## Hpdl 4-hydroxyphenylpyruvate dioxygenase-like protein in Mus musculus [Q8K248]

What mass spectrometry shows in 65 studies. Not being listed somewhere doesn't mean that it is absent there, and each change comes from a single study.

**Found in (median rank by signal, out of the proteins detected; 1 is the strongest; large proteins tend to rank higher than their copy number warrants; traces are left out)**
• morula — #720 of 4300 (2 studies, 700 to 740)
• blastocyst — #780 of 4300 (4 studies, 350 to 1300)
• MIN6 cells — #1700 of 8300 (1 study)
• MII oocytes — #1500 of 5200 (2 studies, 950 to 2000)
• late 1-cell embryo — #1700 of 5200 (2 studies, 800 to 2600)
• late 2-cell embryo — #1700 of 5200 (2 studies, 1600 to 1800)
• sperm — #1600 of 4200 (3 studies, 1000 to 2300)
• hepatoma cells — #2700 of 8600 (1 study)
• LM3 cells — #2400 of 5800 (1 study)
• intestinal epithelial cells — #2700 of 7300 (1 study)
• Neuro-2a cells — #2900 of 7200 (2 studies, 2700 to 3200)
• intestinal crypts — #2300 of 4100 (1 study)
• neuroblastoma tumor — #3700 of 8200 (2 studies, 3600 to 3800)
• embryonic stem cells — #3100 of 5700 (13 studies, middle half 2700 to 3700)
• brown adipose tissue — #3300 of 6000 (4 studies, 1600 to 3500)
• cardiomyocytes — #3200 of 5800 (2 studies, 3100 to 3300)
• pluripotent stem cells — #3600 of 7000 (1 study)
• MH22a cells — #3500 of 6300 (1 study)
• CD8+ T cells — #3800 of 7300 (2 studies, 3400 to 4200)
• skeletal muscle — #3500 of 6200 (2 studies, 1800 to 5100)
• Hepa 1-6 cells — #3500 of 6100 (2 studies, 2300 to 4800)
• E0771 cells — #3500 of 6000 (1 study)
• mini-oocytes — #3700 of 6000 (1 study)
• diaphragm — #4000 of 6100 (1 study)
• CGR8 cells — #4100 of 6000 (1 study)
• subcutaneous adipose tissue — #5300 of 8700 (1 study)
• intestine — #5300 of 8000 (1 study)
• visceral adipose tissue — #5900 of 8700 (1 study)

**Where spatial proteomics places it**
• mitochondrion — E14TG2a cells

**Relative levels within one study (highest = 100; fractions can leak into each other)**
• blastocyst 100, morula 57, late 1-cell embryo 45, MII oocytes 40, down to late 2-cell embryo 21

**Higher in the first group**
• blastocyst vs full-grown oocyte — blastocysts from C57BL/6J female x PWK/PhJ male mice, cultured in vitro from 8-cell embryos vs full-grown oocytes of C57BL/6J female mice — quantified only in Blastocyst (n=2)
• FOXO inhibitor vs none, both under mTOR inhibitor for 2 days — single pre-implantation mouse embryos — 1.7x (n=5)
• cold (6 °C) for 3 days vs thermoneutrality (30 °C) — crude mitochondrial fraction from brown adipose tissue of adult mice — quantified only in cold 3 d (n=3)
• cold (6 °C) for 7 days vs thermoneutrality (30 °C) — crude mitochondrial fraction from brown adipose tissue of adult mice — quantified only in cold 7 d (n=3)
• germline Ucp1 knockout vs wild type — brown adipose tissue of adult mice — 1.4x (n=8)
• CD3/CD28 activation for 24 h vs non-stimulated, empty vector — primary CD4+ T cells from mice transduced with an empty vector — 2x (n=4)
• CD3/CD28 activation for 48 h vs non-stimulated, empty vector — primary CD4+ T cells from mice transduced with an empty vector — 2.5x (n=4)
• CD3/CD28 stimulation for 48 h vs not stimulated, Foxk1 knockout — CD8+ T cells from wild-type mice — quantified only in KO 48 h (n=4)
• Hpb infection (day 14) vs naive, in control mice — duodenum of adult MCPT5WT x ST2f/f littermate control mice — 1.7x (n=4)
• day 3 vs day 0 of reprogramming, wild-type — mouse embryonic fibroblasts and early iPSC colonies during reprogramming with Yamanaka factors — quantified only in WT day 3 (n=3)
• day 3 vs day 0 of reprogramming, CYLD-deficient — mouse embryonic fibroblasts and early iPSC colonies during reprogramming with Yamanaka factors — 12x (n=3)
• 72 h of epiblast-like cell induction vs untreated — mouse embryonic stem cells (E14TG2a) differentiated towards epiblast-like cells — 1.5x (n=4)
• Ssbp1 knockout vs control — ultrapure mitochondria isolated from hearts of 17-week-old mice — 2.3x (n=5)

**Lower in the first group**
• Myc knockout vs control — splenic follicular B cells from mice, sorted and activated in culture with anti-IgM and IL-4 for 24 h — quantified only in Control (n=3)
• Compound 27 Elovl1 inhibitor (7 days) vs vehicle — membrane fraction of bone marrow cells from INR leukemic mice co-cultured with bone marrow endothelial cells — 3x (n=3)
• FOXK1 overexpression vs empty vector, both activated with CD3/CD28 for 48 h — primary CD4+ T cells from mice transduced with a Foxk1 vector vs primary CD4+ T cells from mice transduced with an empty vector — 1.7x (n=4)
• PD184352 (2 uM) vs no inhibitor, both GP33-stimulated for 24 h — CD8 T cells sorted from lymph nodes of P14 TCR-transgenic mice after in vitro peptide stimulation — 2.3x (n=3)
• Usp30 knockout vs wild type, IL-2 maintained — in vitro activated cytotoxic T lymphocytes from mouse, maintained in IL-2 — quantified only in WT IL-2 (n=4)
• Usp30 knockout vs wild type, both restimulated with anti-CD3 for 4.5 h plus cycloheximide — in vitro activated cytotoxic T lymphocytes from mouse, maintained in IL-2 — quantified only in WT TCR + CHX (n=4)
• 50 nM rapamycin (40 h) vs DMSO in control cells — mouse EPP2 pancreatic cancer cells with doxycycline-induced Cas9 — 1.8x (n=5)
• 50 nM rapamycin (40 h) vs DMSO in Ctu1 knockout cells — mouse EPP2 pancreatic cancer cells with doxycycline-induced Cas9 — 1.6x (n=5)
• 50 nM rapamycin (40 h) vs DMSO in Elp3 knockout cells — mouse EPP2 pancreatic cancer cells with doxycycline-induced Cas9 — 1.6x (n=5)
• 120 h vs 0 h — mouse embryonic stem cell-derived gastruloids — quantified only in 0 h (n=3)
• late 2-cell embryo vs late 1-cell embryo — mouse oocytes and preimplantation embryos — 2.2x (n=3)
• Slc6a6 (TauT) knockout vs wild type — Lin-negative leukemia stem cells sorted from spleens of leukemic mice — 1.7x (n=5)
• tirapazamine-resistant subline (kept in 5 µM tirapazamine) vs parental line — mouse MH22a hepatoma cells — 1.5x (n=3)
• Pkp2 conditional knockout vs control — right ventricle of mice — 1.7x (n=5)

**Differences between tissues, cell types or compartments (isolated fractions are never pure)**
• MoVes vs small EVs — extracellular vesicles from mouse 4T1 breast cancer cells — quantified only in MoVes (n=3)
• MoVes vs large EVs — extracellular vesicles from mouse 4T1 breast cancer cells — quantified only in MoVes (n=3)